T-complex protein 1 subunit alpha (TCP1) in Felis catus

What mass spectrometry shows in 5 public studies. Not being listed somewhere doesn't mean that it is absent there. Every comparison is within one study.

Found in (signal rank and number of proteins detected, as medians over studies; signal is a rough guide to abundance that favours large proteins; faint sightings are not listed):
• renal cortex — no. 150 of 2600 (1 study)
• brain — no. 140 of 1300 (1 study)
• renal medulla — no. 200 of 2400 (1 study)
• oocytes — no. 280 of 3200 (1 study)
• blood serum — no. 720 of 1600 (1 study)
• skeletal muscle — no. 1400 of 2100 (1 study)